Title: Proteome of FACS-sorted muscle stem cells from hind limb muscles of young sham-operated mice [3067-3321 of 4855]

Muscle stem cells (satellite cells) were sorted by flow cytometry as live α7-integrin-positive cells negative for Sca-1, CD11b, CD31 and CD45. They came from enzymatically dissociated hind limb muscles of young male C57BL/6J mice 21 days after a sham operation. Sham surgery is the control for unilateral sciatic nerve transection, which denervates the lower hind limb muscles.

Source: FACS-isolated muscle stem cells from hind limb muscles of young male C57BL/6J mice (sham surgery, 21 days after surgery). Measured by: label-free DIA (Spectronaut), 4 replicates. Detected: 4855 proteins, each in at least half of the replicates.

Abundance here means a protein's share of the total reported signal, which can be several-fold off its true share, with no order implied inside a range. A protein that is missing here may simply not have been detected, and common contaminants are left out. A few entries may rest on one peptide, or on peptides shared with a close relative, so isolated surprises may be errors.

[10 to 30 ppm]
- Aaas
- Aacs
- Abca8a
- Abhd11
- Acsl3
- Agap3
- Agpat3
- Agpat5
- Ahdc1
- Anapc4
- Ar
- Arb2a
- Arfgap1
- Arfgap3
- Arl2
- Arl8b
- Armc1
- Arpc5l
- Ate1
- Atp6v1h
- Bag1
- Bod1l
- Brd2
- Brix1
- Btd
- Capn6
- Casp3
- Casp6
- Ccdc137
- Ccdc22
- Ccs
- Cd151
- Cdk5rap3
- Cend1
- Cep112
- Cep135
- Chd2
- Cnih4
- Coa7
- Copz2
- Cox7a2l
- Cpsf4
- Crebbp
- Creld2
- Crtc3
- Csnk1e
- Csnk2a2
- Cspg4
- Ctps2
- Ctr9
- Dapk3
- Dcxr
- Dhx30
- Diablo
- Dlg3
- Dock6
- Dpysl5
- Dtx3
- Dyrk1a
- Ebf2
- Ecsit
- Elmo2
- Emc3
- Emg1
- Enah
- Epb41l1
- Epn1
- Exosc3
- Fam32a
- Fam91a1
- Fam98a
- Fhl5
- Filip1l
- Fmr1
- Frmd8
- Fut11
- Fyttd1
- Gabpb2
- Gadd45gip1
- Garem1
- Gcat
- Gde1
- Get4
- Gfm1
- Gnl1
- Golm2
- Golt1b
- Gosr2
- Gpd1
- Gsdmd
- Hccs
- Hikeshi
- Hmcn2
- Ifi35
- Impact
- Inf2
- Itga5
- Jph1
- Kat7
- Kdsr
- Klhl41
- Ksr1
- Lamtor3
- Lmbrd1
- Lmf1
- Lsm5
- Lyar
- Lyrm4
- Lztfl1
- Map1a
- Map3k20
- Mavs
- Mcm4
- Med17
- Mef2a
- Mef2d
- Mettl9
- Micos10
- Mix23
- Mlf2
- Mpv17
- Mre11
- Mrpl22
- Mrps23
- Msh2
- mt-Nd3
- Mtmr2
- Mtmr6
- Ndc1
- Ndufaf1
- Nefl
- Nfix
- Nfkbib
- Nip7
- Nipsnap3b
- Npl
- Nrbp2
- Nsd3
- Nt5c2
- Nt5e
- Nudt9
- Nvl
- Ogfr
- Opa3
- Pafah1b3
- Paip1
- Pank4
- Pcbd2
- Pcbp4
- Pcyt2
- Pdcl3
- Pde1c
- Pde3a
- Pdzd11
- Peg3
- Phf1
- Pitpnm2
- Pkn2
- Poglut2
- Poldip2
- Polr2f
- Pop4
- Ppil3
- Ppp3r1
- Ppwd1
- Prkaca
- Prpf39
- Prps2
- Prrc1
- Ptcd3
- Ptpn13
- Ptrh2
- Q8K039, Uncharacterized protein KIAA1143 homolog
- Qrich1
- Rab28
- Rab3d
- Rabac1
- Rabl6
- Rapgef2
- Rbms2
- Rbmx2
- Rbp1
- Rdh11
- Rdh14
- Renbp
- Rerg
- Rftn2
- Rhob
- Ror1
- Rpp40
- Rufy1
- Sash1
- Scamp3
- Sephs2
- Slain2
- Slc35a1
- Slc43a3
- Slu7
- Smap
- Smpd2
- Snf8
- Snx17
- Sp2
- Specc1l
- Spout1
- Src
- Srpra
- Stat5a
- Stx18
- Stxbp6
- Sumf2
- Sypl2
- Sytl2
- Tacc2
- Taf6
- Tbc1d15
- Tbl2
- Tbl3
- Thoc3
- Thoc7
- Tppp
- Trim2
- Trim47
- Trpv2
- Tsfm
- Tsg101
- Tspan15
- Ube2e1/Ube2e3/Ube2e2
- Ube4a
- Uchl1
- Uchl5
- Usp15
- Usp19
- Usp3
- Usp4
- Utp11
- Utp14a
- Vac14
- Vamp3
- Vbp1
- Vps13c
- Vps28
- Vps4b
- Wdr91
- Whr1
- Wiz
- Xab2
- Yju2
- Ythdc1
- Ythdf2
- Zbtb8os
- Zc3h15
- Zfand6
- Zfp37
- Znf592